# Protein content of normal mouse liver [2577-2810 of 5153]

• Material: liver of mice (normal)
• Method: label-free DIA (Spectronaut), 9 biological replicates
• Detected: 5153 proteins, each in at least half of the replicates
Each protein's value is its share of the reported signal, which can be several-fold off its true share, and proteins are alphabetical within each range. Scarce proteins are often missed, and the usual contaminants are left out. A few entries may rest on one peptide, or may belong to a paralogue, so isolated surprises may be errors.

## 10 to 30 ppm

| Gene | Protein name |
| --- | --- |
| Abcb10 | ATP-binding cassette sub-family B member 10, mitochondrial |
| Abhd12 | Lysophosphatidylserine lipase ABHD12 |
| Acbd3 | Golgi resident protein GCP60 |
| Acsl4 | Long-chain-fatty-acid--CoA ligase 4 |
| Adprs | ADP-ribosylhydrolase ARH3 |
| Agk | Acylglycerol kinase, mitochondrial |
| Agt | Angiotensinogen |
| Aip | AH receptor-interacting protein |
| Alg2 | Alpha-1,3/1,6-mannosyltransferase ALG2 |
| Ankfy1 | Rabankyrin-5 |
| Arfgef2 | Brefeldin A-inhibited guanine nucleotide-exchange protein 2 |
| Arhgef1 | Rho guanine nucleotide exchange factor 1 |
| Arhgef10l | Rho guanine nucleotide exchange factor 10-like protein |
| Arl3 | ADP-ribosylation factor-like protein 3 |
| Bag6 | Large proline-rich protein BAG6 |
| Baiap2 | BAR/IMD domain-containing adapter protein 2 |
| Bclaf1 | Bcl-2-associated transcription factor 1 |
| Bcs1l | Mitochondrial chaperone BCS1 |
| C5 | Complement C5 |
| Capg | Macrophage-capping protein |
| Cask | Peripheral plasma membrane protein CASK |
| Cavin2 | Caveolae-associated protein 2 |
| Cbx1 | Chromobox protein homolog 1 |
| Cbx3 | Chromobox protein homolog 3 |
| Ccdc6 | Coiled-coil domain-containing protein 6 |
| Cd9 | CD9 antigen |
| Cdc16 | Cell division cycle protein 16 homolog |
| Cdc37l1 | Hsp90 co-chaperone Cdc37-like 1 |
| Cdc5l | Cell division cycle 5-like protein |
| Cdo1 | Cysteine dioxygenase type 1 |
| Cdyl2 | Chromodomain Y-like protein 2 |
| Cfi | Complement factor I |
| Chchd4 | Mitochondrial intermembrane space import and assembly protein 40 |
| Chp1 | Calcineurin B homologous protein 1 |
| Cmtm6 | CKLF-like MARVEL transmembrane domain-containing protein 6 |
| Commd2 | COMM domain-containing protein 2 |
| Comtd1 | Catechol O-methyltransferase domain-containing protein 1 |
| Coq5 | 2-methoxy-6-polyprenyl-1,4-benzoquinol methylase, mitochondrial |
| Cpne1 | Copine-1 |
| Crk | Adapter molecule crk |
| Crnkl1 | Crooked neck-like protein 1 |
| Crocc | Rootletin |
| Csk | Tyrosine-protein kinase CSK |
| Csrp1 | Cysteine and glycine-rich protein 1 |
| Ctso | Cathepsin O |
| Cul2 | Cullin-2 |
| Cul3 | Cullin-3 |
| Dctn1 | Dynactin subunit 1 |
| Ddx46 | Probable ATP-dependent RNA helicase DDX46 |
| Dhx40 | Probable ATP-dependent RNA helicase DHX40 |
| Dio1 | Type I iodothyronine deiodinase |
| Dis3 | Exosome complex exonuclease RRP44 |
| Dmac1 | Distal membrane-arm assembly complex protein 1 |
| Dpy19l1 | Protein C-mannosyl-transferase DPY19L1 |
| Dsg2 | Desmoglein-2 |
| Dync1li1 | Cytoplasmic dynein 1 light intermediate chain 1 |
| Eef1e1 | Eukaryotic translation elongation factor 1 epsilon-1 |
| Efnb1 | Ephrin-B1 |
| Ehd2 | EH domain-containing protein 2 |
| Epn1 | Epsin-1 |
| Eps15l1 | Epidermal growth factor receptor substrate 15-like 1 |
| Erc1 | ELKS/Rab6-interacting/CAST family member 1 |
| Esyt2 | Extended synaptotagmin-2 |
| Exosc6 | Exosome complex component MTR3 |
| Fbxo3 | F-box only protein 3 |
| Fbxo6 | F-box only protein 6 |
| Flot2 | Flotillin-2 |
| FRRS1 | Ferric-chelate reductase 1 |
| Fuom | Fucose mutarotase |
| Gfpt1 | Glutamine--fructose-6-phosphate aminotransferase [isomerizing] 1 |
| Ggct | Gamma-glutamylcyclotransferase |
| Gjb2 | Gap junction beta-2 protein |
| Golim4 | Golgi integral membrane protein 4 |
| Grsf1 | G-rich sequence factor 1 |
| Gyg1 | Glycogenin-1 |
| Hcfc1 | Host cell factor 1 |
| Hdgfl2 | Hepatoma-derived growth factor-related protein 2 |
| Hectd1 | E3 ubiquitin-protein ligase HECTD1 |
| Hras | GTPase HRas |
| Idnk | Probable gluconokinase |
| Ifi211 | Interferon-activable protein 211 |
| Ifi30 | Gamma-interferon-inducible lysosomal thiol reductase |
| Ifitm2 | Interferon-induced transmembrane protein 2 |
| Igbp1 | Immunoglobulin-binding protein 1 |
| Ipo5 | Importin-5 |
| Iqgap1 | Ras GTPase-activating-like protein IQGAP1 |
| Itm2b | Integral membrane protein 2B |
| Kctd12 | BTB/POZ domain-containing protein KCTD12 |
| Lamtor2 | Ragulator complex protein LAMTOR2 |
| Lbr | Delta(14)-sterol reductase LBR |
| Lpgat1 | Acyl-CoA:lysophosphatidylglycerol acyltransferase 1 |
| Lsm12 | Protein LSM12 |
| Lsm2 | U6 snRNA-associated Sm-like protein LSm2 |
| Lsm4 | U6 snRNA-associated Sm-like protein LSm4 |
| Lsm6 | U6 snRNA-associated Sm-like protein LSm6 |
| Ltf | Lactotransferrin |
| Magoh | Protein mago nashi homolog |
| Mapre1 | Microtubule-associated protein RP/EB family member 1 |
| Mdp1 | Magnesium-dependent phosphatase 1 |
| Meak7 | MTOR-associated protein MEAK7 |
| Mmp2 | 72 kDa type IV collagenase |
| Mob1b | MOB kinase activator 1B |
| Mob2 | MOB kinase activator 2 |
| Mov10 | Putative helicase MOV-10 |
| Mpi | Mannose-6-phosphate isomerase |
| Mpp1 | 55 kDa erythrocyte membrane protein |
| Mrpl46 | Large ribosomal subunit protein mL46 |
| Mrpl48 | Large ribosomal subunit protein mL48 |
| Mrpl49 | Large ribosomal subunit protein mL49 |
| Mrps17 | Small ribosomal subunit protein uS17m |
| Mrps18a | Large ribosomal subunit protein mL66 |
| Mrps22 | Small ribosomal subunit protein mS22 |
| Mrps26 | Small ribosomal subunit protein mS26 |
| Mrrf | Ribosome-recycling factor, mitochondrial |
| Mtres1 | Mitochondrial transcription rescue factor 1 |
| Myo5a | Unconventional myosin-Va |
| Myo5b | Unconventional myosin-Vb |
| Nceh1 | Neutral cholesterol ester hydrolase 1 |
| Nckap1 | Nck-associated protein 1 |
| Ncstn | Nicastrin |
| Ndufa3 | NADH dehydrogenase [ubiquinone] 1 alpha subcomplex subunit 3 |
| Ndufaf3 | NADH dehydrogenase [ubiquinone] 1 alpha subcomplex assembly factor 3 |
| Ndufv3 | NADH dehydrogenase [ubiquinone] flavoprotein 3, mitochondrial |
| Necap2 | Adaptin ear-binding coat-associated protein 2 |
| Nfatc1 | Nuclear factor of activated T-cells, cytoplasmic 1 |
| Nfib | Nuclear factor 1 B-type |
| Nid2 | Nidogen-2 |
| Ninj1 | Ninjurin-1 |
| Nmnat1 | Nicotinamide/nicotinic acid mononucleotide adenylyltransferase 1 |
| Nol3 | Nucleolar protein 3 |
| Nudt4 | Diphosphoinositol polyphosphate phosphohydrolase 2 |
| Nudt8 | Mitochondrial coenzyme A diphosphatase NUDT8 |
| Nup93 | Nuclear pore complex protein Nup93 |
| Ormdl2 | ORM1-like protein 2 |
| Palld | Palladin |
| Pank1 | Pantothenate kinase 1 |
| Pcmt1 | Protein-L-isoaspartate(D-aspartate) O-methyltransferase |
| Pdcd10 | Programmed cell death protein 10 |
| Pex1 | Peroxisomal ATPase PEX1 |
| Pex7 | Peroxisomal targeting signal 2 receptor |
| Pgghg | Protein-glucosylgalactosylhydroxylysine glucosidase |
| Phkg2 | Phosphorylase b kinase gamma catalytic chain, liver/testis isoform |
| Pik3ca | Phosphatidylinositol 4,5-bisphosphate 3-kinase catalytic subunit alpha isoform |
| Pla2g15 | Lysosomal phospholipase A and acyltransferase |
| Pla2g6 | 85/88 kDa calcium-independent phospholipase A2 |
| Plin4 | Perilipin-4 |
| Plxna4 | Plexin-A4 |
| Pon2 | Serum paraoxonase/arylesterase 2 |
| Ppm1k | Protein phosphatase Mn(2+)-dependent 1K |
| Ppp2r5a | Serine/threonine-protein phosphatase 2A 56 kDa regulatory subunit alpha isoform |
| Prkar2b | cAMP-dependent protein kinase type II-beta regulatory subunit |
| Prpf3 | U4/U6 small nuclear ribonucleoprotein Prp3 |
| Prpf40a | Pre-mRNA-processing factor 40 homolog A |
| Psme3 | Proteasome activator complex subunit 3 |
| Psmf1 | Proteasome inhibitor PI31 subunit |
| Ptbp2 | Polypyrimidine tract-binding protein 2 |
| Ptpn11 | Tyrosine-protein phosphatase non-receptor type 11 |
| Puf60 | Poly(U)-binding-splicing factor PUF60 |
| Rab32 | Ras-related protein Rab-32 |
| Ralb | Ras-related protein Ral-B |
| Ranbp2 | E3 SUMO-protein ligase RanBP2 |
| Rdh14 | Retinol dehydrogenase 14 |
| Retreg3 | Reticulophagy regulator 3 |
| Rhog | Rho-related GTP-binding protein RhoG |
| Rigi | Antiviral innate immune response receptor RIG-I |
| Rmnd1 | Required for meiotic nuclear division protein 1 homolog |
| Rnd3 | Rho-related GTP-binding protein RhoE |
| Rpe | Ribulose-phosphate 3-epimerase |
| S100a11 | Protein S100-A11 |
| Sar1a | Small COPII coat GTPase SAR1A |
| Scamp3 | Secretory carrier-associated membrane protein 3 |
| Sdc1 | Syndecan-1 |
| Sdr42e1 | Short-chain dehydrogenase/reductase family 42E member 1 |
| Sec16b | Protein transport protein Sec16B |
| Septin11 | Septin-11 |
| Serhl | Serine hydrolase-like protein |
| Serpina1c | Alpha-1-antitrypsin 1-3 |
| Serping1 | Plasma protease C1 inhibitor |
| Serpinh1 | Serpin H1 |
| Sgk2 | Serine/threonine-protein kinase Sgk2 |
| Sh3pxd2a | SH3 and PX domain-containing protein 2A |
| Sirt5 | NAD-dependent protein deacylase sirtuin-5, mitochondrial |
| Slc25a17 | Peroxisomal membrane protein PMP34 |
| Slc33a1 | Acetyl-coenzyme A transporter 1 |
| Slc35a3 | UDP-N-acetylglucosamine transporter |
| Slc43a3 | Equilibrative nucleobase transporter 1 |
| Slco1a6 | Solute carrier organic anion transporter family member 1A6 |
| Smad1 | Mothers against decapentaplegic homolog 1 |
| Smarca5 | SWI/SNF-related matrix-associated actin-dependent regulator of chromatin subfamily A member 5 |
| Smarcc1 | SWI/SNF complex subunit SMARCC1 |
| Snap23 | Synaptosomal-associated protein 23 |
| Snap47 | Synaptosomal-associated protein 47 |
| Snrnp40 | U5 small nuclear ribonucleoprotein 40 kDa protein |
| Snrpb2 | U2 small nuclear ribonucleoprotein B'' |
| Snx6 | Sorting nexin-6 |
| Spryd7 | SPRY domain-containing protein 7 |
| Sqstm1 | Sequestosome-1 |
| Srsf9 | Serine/arginine-rich splicing factor 9 |
| Supt16h | FACT complex subunit SPT16 |
| Surf6 | Surfeit locus protein 6 |
| Tango2 | Transport and Golgi organization 2 homolog |
| Tbc1d15 | TBC1 domain family member 15 |
| Thbs1 | Thrombospondin-1 |
| Timm29 | Mitochondrial import inner membrane translocase subunit Tim29 |
| Tiprl | TIP41-like protein |
| Tmem115 | Transmembrane protein 115 |
| Tmem177 | Transmembrane protein 177 |
| Tmem258 | Dolichyl-diphosphooligosaccharide--protein glycosyltransferase subunit TMEM258 |
| Tmem38b | Trimeric intracellular cation channel type B |
| Tmlhe | Trimethyllysine dioxygenase, mitochondrial |
| Tnks1bp1 | 182 kDa tankyrase-1-binding protein |
| Tom1 | Target of Myb1 membrane trafficking protein |
| Top2b | DNA topoisomerase 2-beta |
| Tpd52 | Tumor protein D52 |
| Tpk1 | Thiamine pyrophosphokinase 1 |
| Trim25 | E3 ubiquitin/ISG15 ligase TRIM25 |
| Trmt112 | Multifunctional methyltransferase subunit TRM112-like protein |
| Tsg101 | Tumor susceptibility gene 101 protein |
| Tspan31 | Tetraspanin-31 |
| Tstd3 | Thiosulfate sulfurtransferase/rhodanese-like domain-containing protein 3 |
| Ube3a | Ubiquitin-protein ligase E3A |
| Ublcp1 | Ubiquitin-like domain-containing CTD phosphatase 1 |
| Ubr2 | E3 ubiquitin-protein ligase UBR2 |
| Usp4 | Ubiquitin carboxyl-terminal hydrolase 4 |
| Vac14 | Protein VAC14 homolog |
| Vkorc1l1 | Vitamin K epoxide reductase complex subunit 1-like protein 1 |
| Vmp1 | Vacuole membrane protein 1 |
| Wasl | Actin nucleation-promoting factor WASL |
| Wdr91 | WD repeat-containing protein 91 |
| Xpo6 | Exportin-6 |
| Xrn2 | 5'-3' exoribonuclease 2 |
| Yes1 | Tyrosine-protein kinase Yes |
| Znf326 | DBIRD complex subunit ZNF326 |
| Zyx | Zyxin |